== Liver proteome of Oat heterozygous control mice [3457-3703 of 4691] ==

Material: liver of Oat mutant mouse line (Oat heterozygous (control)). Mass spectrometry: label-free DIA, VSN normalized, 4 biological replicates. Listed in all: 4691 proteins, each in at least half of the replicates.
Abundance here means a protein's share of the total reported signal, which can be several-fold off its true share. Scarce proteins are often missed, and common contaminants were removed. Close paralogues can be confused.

Symbol,Share (ppm),Seen in
Ythdc2,5,4/4
Ube2z,5,4/4
Ppwd1,5,4/4
Asah2,5,4/4
Sdsl,5,4/4
Plekha6,5,4/4
Vmp1,4.9,4/4
Tmprss6,4.9,4/4
Arxes1,4.9,4/4
Tat,4.9,4/4
Ppie,4.9,4/4
Cog5,4.9,4/4
Eif2s3y,4.9,4/4
Rps6ka3,4.9,4/4
Stard3,4.9,4/4
Tceal5,4.9,4/4
Senp3,4.9,4/4
Peg3,4.9,4/4
Bet1l,4.9,4/4
Epb41l5,4.9,4/4
Pgs1,4.9,4/4
H2-T23,4.9,4/4
Slirp,4.8,4/4
Sra1,4.8,4/4
Tyms,4.8,4/4
Fcer1g,4.8,4/4
Gtf3c3,4.8,4/4
Fgl1,4.8,4/4
Vrk1,4.8,4/4
Bysl,4.8,4/4
Rhob,4.8,4/4
Rbm47,4.8,4/4
Exog,4.8,4/4
Ascc1,4.8,4/4
Ptprf,4.8,4/4
Akap13,4.8,4/4
Phkb,4.8,4/4
Plvap,4.8,4/4
Ubqln2,4.8,4/4
Sfr1,4.8,4/4
Polr2h,4.8,4/4
Gnao1,4.8,4/4
Slc30a7,4.8,4/4
Ttc1,4.8,4/4
Slc38a10,4.8,4/4
Col6a1,4.8,4/4
Pla2g15,4.8,4/4
Cpsf2,4.7,4/4
Tmem259,4.7,4/4
Tmx3,4.7,4/4
Tns3,4.7,4/4
Tfip11,4.7,4/4
Mpv17,4.7,4/4
Fuca2,4.7,4/4
Crtc3,4.7,4/4
Nbn,4.7,4/4
Dennd10,4.7,4/4
Zranb2,4.7,4/4
Tcea3,4.7,4/4
Trappc4,4.7,4/4
Mcmbp,4.7,4/4
Akr1b10,4.7,4/4
Cd44,4.7,4/4
Cst6,4.7,4/4
Trrap,4.7,4/4
Parp10,4.7,4/4
Mprip,4.6,4/4
Aatf,4.6,4/4
Ddc,4.6,4/4
Aff4,4.6,4/4
Nectin2,4.6,4/4
Pin1,4.6,4/4
Rab24,4.6,4/4
Angptl3,4.6,4/4
Ppil2,4.6,4/4
Lin7a,4.6,4/4
Lsm12,4.6,4/4
Cog6,4.6,4/4
Itprid2,4.6,4/4
Sil1,4.6,4/4
Creb1,4.6,4/4
Cyp4b1,4.6,4/4
S100a13,4.6,4/4
Rnf214,4.6,4/4
Farp2,4.6,4/4
Add3,4.6,4/4
Slc39a7,4.6,4/4
Aamp,4.6,4/4
C1s1,4.6,4/4
Trmu,4.6,4/4
Skic8,4.6,4/4
Trappc11,4.5,4/4
Trappc12,4.5,4/4
Nubp2,4.5,4/4
Chd2,4.5,4/4
Eipr1,4.5,4/4
Usp3,4.5,4/4
Trmt10c,4.5,4/4
Focad,4.5,4/4
Cggbp1,4.5,4/4
Bola1,4.5,4/4
Sbf1,4.5,4/4
Cyfip2,4.5,4/4
Nudt9,4.5,4/4
Usp19,4.5,4/4
Isoc2b,4.5,4/4
Pex11b,4.5,4/4
Tnxb,4.5,4/4
Prkra,4.5,4/4
Grk2,4.5,4/4
Phax,4.4,4/4
Dnaja4,4.4,4/4
Ndufaf1,4.4,3/4
Osbpl11,4.4,4/4
Galc,4.4,4/4
Tapt1,4.4,4/4
Cox6a1,4.4,4/4
Nup88,4.4,4/4
Znrf2,4.4,4/4
Clasp2,4.4,4/4
Brox,4.4,4/4
Alg3,4.4,4/4
Camp,4.4,4/4
Ptpra,4.4,4/4
Rbks,4.4,4/4
Acap2,4.4,4/4
Uqcc5,4.4,4/4
Ghdc,4.4,4/4
Gls,4.4,4/4
Cltb,4.4,4/4
Septin4,4.4,4/4
Gapvd1,4.4,4/4
Mtmr2,4.4,4/4
Sptlc2,4.4,4/4
Nipsnap2,4.4,4/4
Cdk11b,4.4,4/4
Shroom2,4.4,4/4
Lgals3,4.3,4/4
Itih1,4.3,4/4
Dnaaf5,4.3,4/4
Isg15,4.3,4/4
Enoph1,4.3,4/4
Fam76a,4.3,4/4
Rbbp6,4.3,4/4
Med14,4.3,4/4
Cd2bp2,4.3,4/4
Tbc1d2b,4.3,4/4
Micu1,4.3,4/4
Mettl15,4.3,4/4
Tubg1,4.3,4/4
Necap1,4.3,4/4
Adprh,4.3,4/4
Ppp4r3b,4.3,4/4
Tbl1x,4.3,4/4
Pgpep1,4.3,4/4
Acot8,4.3,4/4
Lamb2,4.3,4/4
Vps18,4.3,4/4
Cdc42ep4,4.3,4/4
Entpd6,4.3,4/4
Vav1,4.2,4/4
Mrpl50,4.2,4/4
Pgap1,4.2,4/4
Nisch,4.2,4/4
Rfc3,4.2,4/4
Ublcp1,4.2,4/4
Lcmt1,4.2,4/4
Sptlc1,4.2,4/4
Paxbp1,4.2,4/4
Slc7a2,4.2,4/4
Capg,4.2,4/4
Mcur1,4.2,4/4
Bcas2,4.2,4/4
Ppp1r12c,4.2,4/4
Sgk2,4.2,4/4
Dhrs13,4.2,4/4
Irf2bp2,4.1,4/4
Ccdc93,4.1,4/4
Phldb2,4.1,4/4
Zc3hc1,4.1,4/4
Nup153,4.1,4/4
Eif4e2,4.1,4/4
Lias,4.1,4/4
Rabep1,4.1,4/4
Dag1,4.1,4/4
Ndufaf7,4.1,4/4
Osbpl10,4.1,4/4
Iws1,4.1,4/4
Trim56,4.1,4/4
Fbln2,4.1,4/4
Exosc6,4.1,4/4
Chmp7,4.1,4/4
Pbdc1,4.1,4/4
Gadd45gip1,4.1,4/4
Rnmt,4.1,4/4
Upf2,4.1,4/4
Naalad2,4,4/4
Fam91a1,4,4/4
Stfa2,4,4/4
Psmg2,4,4/4
Dync1li2,4,4/4
Poglut2,4,4/4
Rnaseh2b,4,4/4
Dnajc25,4,4/4
Eif2ak2,4,4/4
Gcc2,4,4/4
Pfdn5,4,4/4
Fbln1,4,4/4
Tefm,4,4/4
Cln8,4,4/4
Efnb1,4,4/4
Fbxo21,4,4/4
Ahdc1,4,4/4
Rdh13,4,4/4
Taf6,4,4/4
Mpdz,4,4/4
Tbc1d24,4,4/4
Pycard,4,4/4
Ncbp2,4,4/4
Ckap5,4,4/4
Ccny,3.9,4/4
Ifi204,3.9,4/4
Tbl3,3.9,4/4
Slc12a9,3.9,4/4
Smarca2,3.9,4/4
Clec4g,3.9,4/4
Asf1a,3.9,4/4
Pak1ip1,3.9,4/4
Ythdf1,3.9,4/4
Ifih1,3.9,4/4
Dhx32,3.9,4/4
Thoc6,3.9,4/4
Plod3,3.9,4/4
Smpd2,3.9,4/4
Inf2,3.9,4/4
Abhd3,3.9,4/4
Aif1,3.9,4/4
Notch2,3.9,4/4
Pakap,3.8,4/4
Tmem176b,3.8,4/4
Tab1,3.8,4/4
Myo1d,3.8,4/4
Cog3,3.8,4/4
Hk1,3.8,4/4
Zim1,3.8,4/4
Cgnl1,3.8,4/4
Fto,3.8,4/4